Escherichia coli uspF, Universal stress protein F [P37903]

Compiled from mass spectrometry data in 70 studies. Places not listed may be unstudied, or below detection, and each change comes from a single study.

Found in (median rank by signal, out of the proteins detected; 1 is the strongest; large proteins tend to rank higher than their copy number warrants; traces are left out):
• cultured cells (Escherichia coli with Escherichia phage hildybeyeler) — #150 of 2400 (1 study)
• biofilm — #290 of 2100 (2 studies, 280 to 310)
• adhered cells — #260 of 1000 (1 study)
• cultured cells (Escherichia coli with Eggerthella lenta) — #370 of 1300 (1 study)
• cultured cells — #450 of 1700 (59 studies, middle half 240 to 660)
• cultured cells (Escherichia coli with Piromyces finnis) — #500 of 1600 (1 study)
• cultured cells (Escherichia coli with Escherichia virus T7) — #1100 of 2700 (1 study)
• SNU-C5 cells (Homo sapiens with Escherichia coli) — #5600 of 9100 (1 study)

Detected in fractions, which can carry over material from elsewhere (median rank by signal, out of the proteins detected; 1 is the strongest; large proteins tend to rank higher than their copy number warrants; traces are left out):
• cultured cells, membranes — #140 of 1300 (1 study)
• cultured cells, Tris/Triton X-100-soluble fraction — #200 of 820 (1 study)
• cultured cells, insoluble fraction — #400 of 2000 (2 studies, 390 to 400)
• cultured cells, soluble fraction — #440 of 2100 (1 study)

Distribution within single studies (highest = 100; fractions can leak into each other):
• fractions of cultured cells: membranes 100, membrane vesicles 99, membrane vesicles, gradient fraction 8 95, membrane vesicles, gradient fraction 11 89, down to membrane vesicles, gradient fraction 3 54
• fractions of cultured cells: Tris/Triton X-100-soluble fraction 100, Tris/SDS-soluble fraction 66, Tris-soluble fraction 38

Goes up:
• pta mutant vs wild type [Escherichia coli cells]: 2-fold (n=3)
• human serum vs RPMI medium, 2 h [Escherichia coli clinical strain B36 cells]: 1.7-fold (n=6)
• human serum vs RPMI medium, 2 h [Escherichia coli clinical strain MS14384 cells]: 2.2-fold (n=6)
• human serum vs RPMI medium, 2 h [Escherichia coli clinical strain MS14387 cells]: 1.5-fold (n=6)
• carbon starvation (4 h in M9 salts without carbon) vs exponential growth in LB [Escherichia coli K-12 cultures grown in LB]: 2.4-fold (n=2)
• early stationary phase vs exponential phase [Escherichia coli K-12 DH5α cells grown in M9LB medium]: 2-fold (n=3)
• early stationary phase vs exponential phase [OOPS interphase (protein-RNA adducts) from UV-cross-linked Escherichia coli K-12 DH5α cells grown in M9LB medium]: 1.7-fold (n=3)
• K4M* strain vs K4e parental strain [engineered formatotrophic Escherichia coli K4 strains]: 1.7-fold (n=3)
• evolved K4Me1 vs K4e parental strain [engineered formatotrophic Escherichia coli K4 strains]: 2-fold (n=3)
• evolved K4Me2 vs K4e parental strain [engineered formatotrophic Escherichia coli K4 strains]: 2.3-fold (n=3)
• 0.05 mM IPTG vs no IPTG, phaB plasmid [engineered E. coli strain MX203 cultures]: 2.2-fold (n=3)
• 0.5 mM IPTG vs no IPTG, phaB plasmid [engineered E. coli strain MX203 cultures]: 3.2-fold (n=3)
• EPEC-0 infection (2 h) vs uninfected [human SNU-C5 colorectal cancer cells]: 6.6-fold (n=2)
• EPEC-1 infection (2 h) vs uninfected [human SNU-C5 colorectal cancer cells]: 39-fold (n=2)
• EPEC-2 infection (2 h) vs uninfected [human SNU-C5 colorectal cancer cells]: 28-fold (n=2)
• EPEC-1 TirAA infection (2 h) vs uninfected [human SNU-C5 colorectal cancer cells]: 42-fold (n=2)

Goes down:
• dnaKJ deletion vs wild type [Escherichia coli MG1655 cells grown in LB]: 1.6-fold (n=2)
• periplasmic hGH production (DsbA signal peptide) vs empty vector [Escherichia coli W3110 Δrha cells carrying a rhamnose-inducible expression vector, grown in LB]: 1.9-fold (n=3)
• aerobic vs anaerobic growth, wild type [Escherichia coli K-12 MG1655 cells grown in MOPS glucose minimal medium]: 2.4-fold (n=3)
• 90 min outgrowth vs stationary phase (0 min) [Escherichia coli K-12 cells growing in LB]: 5.1-fold (n=2)
• exponential phase vs lag phase [Escherichia coli K-12 DH5α cells grown in M9LB medium]: 1.5-fold (n=3)
• sdsR deletion vs wild type [Escherichia coli K-12 MG1655 cells grown in Gutnick minimal medium and nitrogen-starved for 24 h]: 1.6-fold (n=3)
• hfq deletion vs wild type [Escherichia coli K-12 MG1655 cells grown in Gutnick minimal medium and nitrogen-starved for 24 h]: 1.9-fold (n=3)
• reduced CM-AMP1 (sub-lethal) vs untreated [Escherichia coli K-12 cultures]: 1.6-fold (n=5)
• nitroxoline-resistant mutant M7 vs wild type [Escherichia coli ATCC 25922 grown to early stationary phase in Mueller-Hinton broth]: 2.2-fold (n=4)
• nitroxoline-resistant mutant M10 vs wild type [Escherichia coli ATCC 25922 grown to early stationary phase in Mueller-Hinton broth]: 4.1-fold (n=4)
• lon E240K suppressor vs rnpA49 parent, both at 30 C [Escherichia coli K-12 MG1655 cultures]: 2.1-fold (n=2)
• lon E240K suppressor vs rnpA49 parent, both at 40 C [Escherichia coli K-12 MG1655 cultures]: 2.4-fold (n=2)
• 5x rnpA49 amplification vs rnpA49 parent, both at 30 C [Escherichia coli K-12 MG1655 cultures]: 1.4-fold (n=2)
• 5x rnpA49 amplification vs rnpA49 parent, both at 40 C [Escherichia coli K-12 MG1655 cultures]: 2.2-fold (n=2)
• recA deletion vs wild type, both treated with ciprofloxacin [Escherichia coli ATCC 25922 cultures in LB medium]: 2-fold (n=6)
• corramycin (0.125x MIC) vs DMSO [Escherichia coli ATCC 25922 cells grown in LB to early stationary phase]: 3-fold (n=4)

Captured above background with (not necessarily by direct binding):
• Resc4 pull-down vs column without bait [soluble lysate of Escherichia coli on Ni-NTA columns]: 21-fold (n=2)
• DXPS-ABP 1 adduct pull-down vs biotin control [pull-downs from Escherichia coli MG1655 lysate with immobilized DXPS-ABP 1 adducts]: 6.6-fold (n=3, technical repeats)

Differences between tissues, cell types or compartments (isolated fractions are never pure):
• Tris/Triton X-100-soluble fraction vs Tris-soluble fraction [Escherichia coli K-12 MG1655 cells grown in LB to early stationary phase]: 3.8-fold higher (n=3)
• Tris/SDS-soluble fraction vs Tris-soluble fraction [Escherichia coli K-12 MG1655 cells grown in LB to early stationary phase]: 1.7-fold higher (n=3)